# Protocadherin gamma C3 (Pcdhgc3), Mus musculus

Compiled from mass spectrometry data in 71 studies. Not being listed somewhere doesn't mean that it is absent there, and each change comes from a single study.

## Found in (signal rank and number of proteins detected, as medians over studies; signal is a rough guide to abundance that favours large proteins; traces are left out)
cerebrospinal fluid  no. 750 of 1900 (4 studies, 610 to 1200)
primary neurons  no. 2000 of 9200 (1 study)
pulmonary artery smooth muscle cells  no. 1100 of 2200 (1 study)
hippocampal neurons  no. 2300 of 7300 (2 studies, 1600 to 2900)
primary myoblasts  no. 1800 of 4100 (1 study)
cortical neurons  no. 2500 of 6500 (2 studies, 1700 to 3300)
fibroblasts  no. 2800 of 7900 (1 study)
spinal cord neural stem cells  no. 2300 of 5400 (1 study)
embryonic cerebral cortex  no. 2600 of 6200 (2 studies, 2500 to 2700)
NIH-3T3 cells  no. 2800 of 6800 (1 study)
dentate gyrus  no. 2400 of 4700 (1 study)
skin fibroblasts  no. 2600 of 5400 (1 study)
cerebral cortex  no. 3500 of 8600 (1 study)
embryonic fibroblasts  no. 3100 of 6600 (8 studies, middle half 2400 to 4400)
C2C12 cells  no. 3000 of 6100 (2 studies, 2600 to 3300)
cortico-hippocampal neurons  no. 2400 of 4000 (1 study)
spinal cord stem cell cultures  no. 3400 of 7700 (1 study)
lung fibroblasts  no. 3400 of 7100 (1 study)
Hepa 1-6 cells  no. 2900 of 4500 (1 study)
cerebellum  no. 3500 of 6600 (3 studies, 2600 to 3600)
thoracic aorta  no. 3900 of 7900 (1 study)
liver sinusoidal endothelial cells  no. 3600 of 6500 (1 study)
lung  no. 3800 of 7000 (7 studies, 1200 to 4100)
retina  no. 3500 of 5800 (1 study)
prefrontal cortex  no. 3800 of 6200 (1 study)
brain  no. 4200 of 7400 (7 studies, 3000 to 4700)
astrocytes  no. 4000 of 6200 (1 study)
somites  no. 4400 of 7500 (1 study)
hippocampus  no. 4200 of 6700 (6 studies, 1700 to 4700)
anterior presomitic mesoderm  no. 4600 of 7500 (1 study)
glomeruli  no. 5300 of 9700 (1 study)
posterior presomitic mesoderm  no. 4800 of 7400 (1 study)
kidney  no. 5200 of 8700 (2 studies, 3900 to 6600)
thalamus  no. 5700 of 8800 (1 study)
liver  no. 6600 of 11000 (1 study)

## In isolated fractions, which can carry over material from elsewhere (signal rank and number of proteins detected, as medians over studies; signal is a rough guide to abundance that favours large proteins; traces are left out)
9091 pancreatic cancer cells, culture medium  no. 320 of 2700 (1 study)
B16-F10 cells, extracellular vesicles  no. 280 of 1300 (1 study)
8661 pancreatic cancer cells, culture medium  no. 530 of 2600 (1 study)
brain endothelial cells, extracellular vesicles  no. 740 of 4900 (1 study)
cortical cultures, culture medium  no. 660 of 2500 (1 study)

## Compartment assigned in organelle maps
plasma membrane  cortical neurons, primary neurons

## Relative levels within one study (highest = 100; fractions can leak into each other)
brain 100, kidney 52, liver 52

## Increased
trametinib plus nintedanib (3 days) vs untreated, in secreted proteins in concentrated culture supernatant of mouse 9091 pancreatic cancer cells: 2.2x (n=3)
trametinib plus nintedanib (7 days) vs untreated, in secreted proteins in concentrated culture supernatant of mouse 9091 pancreatic cancer cells: 1.9x (n=3)
CYLD-deficient vs wild-type, day 3 of reprogramming, in mouse embryonic fibroblasts and early iPSC colonies during reprogramming with Yamanaka factors: 1.6x (n=3)
120 h vs 0 h, in mouse embryonic stem cell-derived gastruloids: quantified only in 120 h (n=3)
96 h vs 0 h, in mouse embryonic stem cell-derived gastruloids: quantified only in 96 h (n=3)

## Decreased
day 3 vs day 0 of reprogramming, CYLD-deficient, in mouse embryonic fibroblasts and early iPSC colonies during reprogramming with Yamanaka factors: 2.7x (n=3)
cyclopiazonic acid (36 h) vs untreated, in cranial motor neurons induced from mouse embryonic stem cells: 1.3x (n=2)
4 weeks vs 1 week of age, in kidney of C57BL/6J mice: 5.8x (n=10)
day 21 vs day 7 of osteogenic differentiation, in matrix vesicles isolated from extracellular matrix of MC3T3-E1 mouse osteoblast cultures: 1.4x (n=3)

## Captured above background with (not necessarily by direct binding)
PSD95 intrabody-TurboID vs control TurboID, wild-type mice, 1 month, in biotinylated proteins captured from hippocampal CA1 pyramidal neurons of mice: quantified only in WT 1m PSD95 (n=4)
PSD95-TurboID in stratum oriens vs control TurboID, in biotinylated proteins captured from hippocampal CA1 of mice: quantified only in Stratum oriens (n=4)
PSD95-TurboID in stratum radiatum vs control TurboID, in biotinylated proteins captured from hippocampal CA1 of mice: quantified only in Stratum radiatum (n=4)
anti-IgLON5 antibody-induced IgLON5 cluster proximity labeling vs control IgG labeling, in primary hippocampal neurons from wild-type neonatal mice cultured to DIV12, biotinylated by antibody-guided proximity labeling: 8.2x (n=4)

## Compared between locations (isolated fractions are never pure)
cerebellum vs frontal cortex, in Mus musculus: 1.6x higher (n=8)
kidney vs brain, in Mus musculus: 2x lower (n=2)
liver vs brain, in Mus musculus: 2x lower (n=2)
lung vs liver, ZT7, in Mus musculus nuclear extract: 6.1x higher (n=3)
lung vs liver, ZT10, in Mus musculus nuclear extract: 7.6x higher (n=3)

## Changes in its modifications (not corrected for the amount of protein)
S769 phosphorylation (Q91XX1): insulin (100 nM, 10 min) vs no insulin, in control cells, in mouse 3T3-L1 adipocytes differentiated in culture: 1.6x lower (n=6)
S769 phosphorylation (Q91XX1): chronic insulin vs untreated, both insulin-stimulated, in mouse 3T3-L1 adipocytes differentiated in culture: 1.8x higher (n=4)
S769 phosphorylation (Q91XX1): dexamethasone vs untreated, both insulin-stimulated, in mouse 3T3-L1 adipocytes differentiated in culture: 5.1x lower (n=4)
S769 phosphorylation (Q91XX1): antimycin A vs untreated, both insulin-stimulated, in mouse 3T3-L1 adipocytes differentiated in culture: 1.6x higher (n=4)
S769 phosphorylation (Q91XX1): dexamethasone vs untreated, both unstimulated, in mouse 3T3-L1 adipocytes differentiated in culture: 7.5x lower (n=4)
S780 phosphorylation (Q91XX1): chronic insulin vs untreated, both insulin-stimulated, in mouse 3T3-L1 adipocytes differentiated in culture: 1.5x higher (n=4)
S780 phosphorylation (Q91XX1): dexamethasone vs untreated, both insulin-stimulated, in mouse 3T3-L1 adipocytes differentiated in culture: 2.5x lower (n=4)
S780 phosphorylation (Q91XX1): dexamethasone vs untreated, both unstimulated, in mouse 3T3-L1 adipocytes differentiated in culture: 3.3x lower (n=4)
S780 phosphorylation (Q91XX1): pilocarpine-induced status epilepticus vs mock treatment, both 4 h after, diazepam given to both, in hippocampus of adult male C57BL/6N mice: 2.3x higher (n=4)